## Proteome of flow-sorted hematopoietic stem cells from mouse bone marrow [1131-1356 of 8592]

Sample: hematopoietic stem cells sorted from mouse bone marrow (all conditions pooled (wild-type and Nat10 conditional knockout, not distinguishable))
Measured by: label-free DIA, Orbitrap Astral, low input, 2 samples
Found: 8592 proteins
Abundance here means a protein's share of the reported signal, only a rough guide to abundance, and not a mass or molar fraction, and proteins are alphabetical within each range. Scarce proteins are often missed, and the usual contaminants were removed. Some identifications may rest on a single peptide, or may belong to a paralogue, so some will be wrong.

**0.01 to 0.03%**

| gene name | accession | name |
| --- | --- | --- |
| Acad10 | Q8K370 | Acyl-CoA dehydrogenase family member 10 |
| Aco1 | P28271 | Cytoplasmic aconitate hydratase |
| Acsf3 | Q3URE1 | Malonate--CoA ligase ACSF3, mitochondrial |
| Acsl5 | Q8JZR0 | Long-chain-fatty-acid--CoA ligase 5 |
| Actr1a | P61164 | Alpha-centractin |
| Add1 | Q9QYC0 | Alpha-adducin |
| Adrm1 | Q9JKV1 | Proteasomal ubiquitin receptor ADRM1 |
| Aip | O08915 | AH receptor-interacting protein |
| Akr1c13 | Q8VC28 | Aldo-keto reductase family 1 member C13 |
| Alg5 | Q9DB25 | Dolichyl-phosphate beta-glucosyltransferase |
| Arhgef1 | Q61210 | Rho guanine nucleotide exchange factor 1 |
| Arhgef6 | Q8K4I3 | Rho guanine nucleotide exchange factor 6 |
| Arl3 | Q9WUL7 | ADP-ribosylation factor-like protein 3 |
| Armc10 | Q9D0L7 | Armadillo repeat-containing protein 10 |
| Arsb | P50429 | Arylsulfatase B |
| As3mt | Q91WU5 | Arsenite methyltransferase |
| Atp6v1a | P50516 | V-type proton ATPase catalytic subunit A |
| Atp6v1g1 | Q9CR51 | V-type proton ATPase subunit G 1 |
| Atp6v1h | Q8BVE3 | V-type proton ATPase subunit H |
| B2m | P01887 | Beta-2-microglobulin |
| Bak1 | O08734 | Bcl-2 homologous antagonist/killer |
| Bphl | Q8R164 | Serine hydrolase BPHL |
| Brd4 | Q9ESU6 | Bromodomain-containing protein 4 |
| Capns1 | O88456 | Calpain small subunit 1 |
| Ccar1 | Q8CH18 | Cell division cycle and apoptosis regulator protein 1 |
| Chmp3 | Q9CQ10 | Charged multivesicular body protein 3 |
| Clint1 | Q99KN9 | Clathrin interactor 1 |
| Cltb | Q6IRU5 | Clathrin light chain B |
| Cnn2 | Q08093 | Calponin-2 |
| Cnpy3 | Q9DAU1 | Protein canopy homolog 3 |
| Comt | O88587 | Catechol O-methyltransferase |
| Cpsf2 | O35218 | Cleavage and polyadenylation specificity factor subunit 2 |
| Cpt1a | P97742 | Carnitine O-palmitoyltransferase 1, liver isoform |
| Csnk2b | P67871 | Casein kinase II subunit beta |
| Ctps1 | P70698 | CTP synthase 1 |
| Ctse | P70269 | Cathepsin E |
| Cwc15 | Q9JHS9 | Spliceosome-associated protein CWC15 homolog |
| Cyb5r1 | Q9DB73 | NADH-cytochrome b5 reductase 1 |
| Dab2 | P98078 | Disabled homolog 2 |
| Dap3 | Q9ER88 | Small ribosomal subunit protein mS29 |
| Ddb1 | Q3U1J4 | DNA damage-binding protein 1 |
| Ddx10 | Q80Y44 | Probable ATP-dependent RNA helicase DDX10 |
| Ddx47 | Q9CWX9 | Probable ATP-dependent RNA helicase DDX47 |
| Derl1 | Q99J56 | Derlin-1 |
| Dhrs1 | Q99L04 | Dehydrogenase/reductase SDR family member 1 |
| Dhrs7 | Q9CXR1 | Dehydrogenase/reductase SDR family member 7 |
| Dnaja3 | Q99M87 | DnaJ homolog subfamily A member 3, mitochondrial |
| Dpp7 | Q9ET22 | Dipeptidyl peptidase 2 |
| Dpysl2 | O08553 | Dihydropyrimidinase-related protein 2 |
| Edc4 | Q3UJB9 | Enhancer of mRNA-decapping protein 4 |
| Ehd4 | Q9EQP2 | EH domain-containing protein 4 |
| Eif2s3x | Q9Z0N1 | Eukaryotic translation initiation factor 2 subunit 3, X-linked |
| Eif4e | P63073 | Eukaryotic translation initiation factor 4E |
| Eif4g2 | Q62448 | Eukaryotic translation initiation factor 4 gamma 2 |
| Emd | O08579 | Emerin |
| Eml4 | Q3UMY5 | Echinoderm microtubule-associated protein-like 4 |
| Ermp1 | Q3UVK0 | Endoplasmic reticulum metallopeptidase 1 |
| Erp44 | Q9D1Q6 | Endoplasmic reticulum resident protein 44 |
| FAM120A | Q6A0A9 | Constitutive coactivator of PPAR-gamma-like protein 1 |
| Fam162a | Q9D6U8 | Protein FAM162A |
| Farsb | Q9WUA2 | Phenylalanine--tRNA ligase beta subunit |
| Fcho2 | Q3UQN2 | F-BAR domain only protein 2 |
| Fdxr | Q61578 | NADPH:adrenodoxin oxidoreductase, mitochondrial |
| Flot2 | Q60634 | Flotillin-2 |
| Fxn | O35943 | Frataxin, mitochondrial |
| Fxr1 | Q61584 | RNA-binding protein FXR1 |
| Galk1 | Q9R0N0 | Galactokinase |
| Galnt2 | Q6PB93 | Polypeptide N-acetylgalactosaminyltransferase 2 |
| Gatad2a | Q8CHY6 | Transcriptional repressor p66 alpha |
| Gatad2b | Q8VHR5 | Transcriptional repressor p66-beta |
| Gatm | Q9D964 | Glycine amidinotransferase, mitochondrial |
| Gbp2 | Q9Z0E6 | Guanylate-binding protein 2 |
| Gcn1 | E9PVA8 | Stalled ribosome sensor GCN1 |
| Glg1 | Q61543 | Golgi apparatus protein 1 |
| Gmpr2 | Q99L27 | GMP reductase 2 |
| Gng2 | P63213 | Guanine nucleotide-binding protein G(I)/G(S)/G(O) subunit gamma-2 |
| Gpr182 | P43142 | G-protein coupled receptor 182 |
| Gsdmd | Q9D8T2 | Gasdermin-D |
| Gvin1 | Q80SU7 | Interferon-induced very large GTPase 1 |
| H6pd | Q8CFX1 | GDH/6PGL endoplasmic bifunctional protein |
| Hacd3 | Q8K2C9 | Very-long-chain (3R)-3-hydroxyacyl-CoA dehydratase 3 |
| Hars1 | Q61035 | Histidine--tRNA ligase, cytoplasmic |
| Hdac2 | P70288 | Histone deacetylase 2 |
| Hdgfl2 | Q3UMU9 | Hepatoma-derived growth factor-related protein 2 |
| Hemgn | Q9ERZ0 | Hemogen |
| Hmox2 | O70252 | Heme oxygenase 2 |
| Hsd17b8 | P50171 | (3R)-3-hydroxyacyl-CoA dehydrogenase |
| Hsph1 | Q61699 | Heat shock protein 105 kDa |
| Ibtk | Q6ZPR6 | Inhibitor of Bruton tyrosine kinase |
| Iigp1 | Q9QZ85 | Interferon-inducible GTPase 1 |
| Ikzf1 | Q03267 | DNA-binding protein Ikaros |
| Irgm1 | Q60766 | Immunity-related GTPase family M protein 1 |
| Ist1 | Q9CX00 | IST1 homolog |
| Jak1 | P52332 | Tyrosine-protein kinase JAK1 |
| Kif2a | P28740 | Kinesin-like protein KIF2A |
| Kif5b | Q61768 | Kinesin-1 heavy chain |
| Larp7 | Q05CL8 | La-related protein 7 |
| Lima1 | Q9ERG0 | LIM domain and actin-binding protein 1 |
| Luc7l3 | Q5SUF2 | Luc7-like protein 3 |
| Lyn | P25911 | Tyrosine-protein kinase Lyn |
| Map1s | Q8C052 | Microtubule-associated protein 1S |
| Mapk3 | Q63844 | Mitogen-activated protein kinase 3 |
| Mars1 | Q68FL6 | Methionine--tRNA ligase, cytoplasmic |
| Mcpt4 | P21812 | Mast cell protease 4 |
| Mesd | Q9ERE7 | LRP chaperone MESD |
| Mfap1a/Mfap1b | C0HKD8 | Microfibrillar-associated protein 1A |
| Mgst3 | Q9CPU4 | Glutathione S-transferase 3, mitochondrial |
| Micos13 | Q8R404 | MICOS complex subunit MIC13 |
| Mmut | P16332 | Methylmalonyl-CoA mutase, mitochondrial |
| Mpdu1 | Q9R0Q9 | Mannose-P-dolichol utilization defect 1 protein |
| Msh6 | P54276 | DNA mismatch repair protein Msh6 |
| Myo1b | P46735 | Unconventional myosin-Ib |
| Nap1l4 | Q78ZA7 | Nucleosome assembly protein 1-like 4 |
| Nat10 | Q8K224 | RNA cytidine acetyltransferase |
| Ncbp1 | Q3UYV9 | Nuclear cap-binding protein subunit 1 |
| Ndufa11 | Q9D8B4 | NADH dehydrogenase [ubiquinone] 1 alpha subcomplex subunit 11 |
| Ndufa12 | Q7TMF3 | NADH dehydrogenase [ubiquinone] 1 alpha subcomplex subunit 12 |
| Ndufa5 | Q9CPP6 | NADH dehydrogenase [ubiquinone] 1 alpha subcomplex subunit 5 |
| Ndufa9 | Q9DC69 | NADH dehydrogenase [ubiquinone] 1 alpha subcomplex subunit 9, mitochondrial |
| Ndufb10 | Q9DCS9 | NADH dehydrogenase [ubiquinone] 1 beta subcomplex subunit 10 |
| Ndufb2 | Q9CPU2 | NADH dehydrogenase [ubiquinone] 1 beta subcomplex subunit 2, mitochondrial |
| Ndufs6 | P52503 | NADH dehydrogenase [ubiquinone] iron-sulfur protein 6, mitochondrial |
| Nfyb | P63139 | Nuclear transcription factor Y subunit beta |
| Nol7 | Q9D7Z3 | U3 small nucleolar RNA-associated protein NOL7 |
| Npl | Q9DCJ9 | N-acetylneuraminate lyase |
| Nras | P08556 | GTPase NRas |
| Nrm | Q8VC65 | Nurim |
| Nudt16l1 | Q8VHN8 | Tudor-interacting repair regulator protein |
| Nudt5 | Q9JKX6 | ADP-sugar pyrophosphatase |
| Nup54 | Q8BTS4 | Nuclear pore complex protein Nup54 |
| Pafah1b2 | Q61206 | Platelet-activating factor acetylhydrolase IB subunit alpha2 |
| Pafah1b3 | Q61205 | Platelet-activating factor acetylhydrolase IB subunit alpha1 |
| Pcca | Q91ZA3 | Propionyl-CoA carboxylase alpha chain, mitochondrial |
| Pdcd6 | P12815 | Programmed cell death protein 6 |
| Pde2a | Q922S4 | cGMP-dependent 3',5'-cyclic phosphodiesterase |
| Pfkl | P12382 | ATP-dependent 6-phosphofructokinase, liver type |
| Pgam5 | Q8BX10 | Serine/threonine-protein phosphatase PGAM5, mitochondrial |
| Pigs | Q6PD26 | GPI-anchor transamidase component PIGS |
| Pitpna | P53810 | Phosphatidylinositol transfer protein alpha isoform |
| Pld4 | Q8BG07 | 5'-3' exonuclease PLD4 |
| Plod1 | Q9R0E2 | Procollagen-lysine,2-oxoglutarate 5-dioxygenase 1 |
| Pnp | P23492 | Purine nucleoside phosphorylase |
| Poldip2 | Q91VA6 | Polymerase delta-interacting protein 2 |
| Polr2a | P08775 | DNA-directed RNA polymerase II subunit RPB1 |
| Polr2b | Q8CFI7 | DNA-directed RNA polymerase II subunit RPB2 |
| Polr2h | Q923G2 | DNA-directed RNA polymerases I, II, and III subunit RPABC3 |
| Pon2 | Q62086 | Serum paraoxonase/arylesterase 2 |
| Ppp1cb | P62141 | Serine/threonine-protein phosphatase PP1-beta catalytic subunit |
| Ppp2r2a | Q6P1F6 | Serine/threonine-protein phosphatase 2A 55 kDa regulatory subunit B alpha isoform |
| Prg2 | Q61878 | Bone marrow proteoglycan |
| Prmt1 | Q9JIF0 | Protein arginine N-methyltransferase 1 |
| Prpf31 | Q8CCF0 | U4/U6 small nuclear ribonucleoprotein Prp31 |
| Prpf4 | Q9DAW6 | U4/U6 small nuclear ribonucleoprotein Prp4 |
| Psma5 | Q9Z2U1 | Proteasome subunit alpha type-5 |
| Psmd4 | O35226 | 26S proteasome non-ATPase regulatory subunit 4 |
| Pspc1 | Q8R326 | Paraspeckle component 1 |
| Ptpn1 | P35821 | Tyrosine-protein phosphatase non-receptor type 1 |
| Pygm | Q9WUB3 | Glycogen phosphorylase, muscle form |
| Qki | Q9QYS9 | KH domain-containing RNA-binding protein QKI |
| Rab8b | P61028 | Ras-related protein Rab-8B |
| Rad21 | Q61550 | Double-strand-break repair protein rad21 homolog |
| Rap2a | Q80ZJ1 | Ras-related protein Rap-2a |
| Raver1 | Q9CW46 | Ribonucleoprotein PTB-binding 1 |
| Rbm17 | Q8JZX4 | Splicing factor 45 |
| Rbm22 | Q8BHS3 | Pre-mRNA-splicing factor RBM22 |
| Rbpms | Q9WVB0 | RNA-binding protein with multiple splicing |
| Rfc2 | Q9WUK4 | Replication factor C subunit 2 |
| Rigi | Q6Q899 | Antiviral innate immune response receptor RIG-I |
| Ripk3 | Q9QZL0 | Receptor-interacting serine/threonine-protein kinase 3 |
| Rnf213 | E9Q555 | E3 ubiquitin-protein ligase RNF213 |
| Rnh1 | Q91VI7 | Ribonuclease inhibitor |
| Rpa1 | Q8VEE4 | Replication protein A 70 kDa DNA-binding subunit |
| Rrm1 | P07742 | Ribonucleoside-diphosphate reductase large subunit |
| Rsu1 | Q01730 | Ras suppressor protein 1 |
| Safb2 | Q80YR5 | Scaffold attachment factor B2 |
| Sars1 | P26638 | Serine--tRNA ligase, cytoplasmic |
| Sdhd | Q9CXV1 | Succinate dehydrogenase [ubiquinone] cytochrome b small subunit, mitochondrial |
| Seh1l | Q8R2U0 | Nucleoporin SEH1 |
| Sf3b4 | Q8QZY9 | Splicing factor 3B subunit 4 |
| Sgpl1 | Q8R0X7 | Sphingosine-1-phosphate lyase 1 |
| Sh3gl1 | Q62419 | Endophilin-A2 |
| Shmt1 | P50431 | Serine hydroxymethyltransferase, cytosolic |
| Slc25a10 | Q9QZD8 | Mitochondrial dicarboxylate carrier |
| Slc2a3 | P32037 | Solute carrier family 2, facilitated glucose transporter member 3 |
| Smarca2 | Q6DIC0 | SWI/SNF-related matrix-associated actin-dependent regulator of chromatin subfamily A member 2 |
| Smarcc2 | Q6PDG5 | SWI/SNF complex subunit SMARCC2 |
| Smpd4 | Q6ZPR5 | Sphingomyelin phosphodiesterase 4 |
| Snap23 | O09044 | Synaptosomal-associated protein 23 |
| Snrpb | P27048 | Small nuclear ribonucleoprotein-associated protein B |
| Snrpf | P62307 | Small nuclear ribonucleoprotein F |
| Snx8 | Q8CFD4 | Sorting nexin-8 |
| Sod2 | P09671 | Superoxide dismutase [Mn], mitochondrial |
| Sp100 | O35892 | Nuclear autoantigen Sp-100 |
| Sp110 | Q8BVK9 | Sp110 nuclear body protein |
| Sptlc1 | O35704 | Serine palmitoyltransferase 1 |
| Srp68 | Q8BMA6 | Signal recognition particle subunit SRP68 |
| Srpra | Q9DBG7 | Signal recognition particle receptor subunit alpha |
| Srprb | P47758 | Signal recognition particle receptor subunit beta |
| Stab1 | Q8R4Y4 | Stabilin-1 |
| Stag1 | Q9D3E6 | Cohesin subunit SA-1 |
| Stat3 | P42227 | Signal transducer and activator of transcription 3 |
| Steap3 | Q8CI59 | Metalloreductase STEAP3 |
| Tbc1d5 | Q80XQ2 | TBC1 domain family member 5 |
| Tcea1 | P10711 | Transcription elongation factor A protein 1 |
| Tgtp2/Tgtp1 | Q3T9E4 | T-cell-specific guanine nucleotide triphosphate-binding protein 2 |
| Thoc2 | B1AZI6 | THO complex subunit 2 |
| Thoc6 | Q5U4D9 | THO complex subunit 6 homolog |
| Thop1 | Q8C1A5 | Thimet oligopeptidase |
| Tial1 | P70318 | Nucleolysin TIAR |
| Timm44 | O35857 | Mitochondrial import inner membrane translocase subunit TIM44 |
| Tmem254 | P0DN89 | Transmembrane protein 254 |
| Tmx4 | Q8C0L0 | Thioredoxin-related transmembrane protein 4 |
| Tomm6 | Q9CQN3 | Mitochondrial import receptor subunit TOM6 homolog |
| Tpd52l2 | Q9CYZ2 | Tumor protein D54 |
| Tpp2 | Q64514 | Tripeptidyl-peptidase 2 |
| Tram1 | Q91V04 | Translocating chain-associated membrane protein 1 |
| Tubb2a | Q7TMM9 | Tubulin beta-2A chain |
| Ubap2l | Q80X50 | Ubiquitin-associated protein 2-like |
| Uchl5 | Q9WUP7 | Ubiquitin carboxyl-terminal hydrolase isozyme L5 |
| Ufl1 | Q8CCJ3 | E3 UFM1-protein ligase 1 |
| Utp14a | Q640M1 | U3 small nucleolar RNA-associated protein 14 homolog A |
| Vps29 | Q9QZ88 | Vacuolar protein sorting-associated protein 29 |
| Vps35 | Q9EQH3 | Vacuolar protein sorting-associated protein 35 |
| Xpo1 | Q6P5F9 | Exportin-1 |
| Znf326 | O88291 | DBIRD complex subunit ZNF326 |
| Znf512 | Q69Z99 | Zinc finger protein 512 |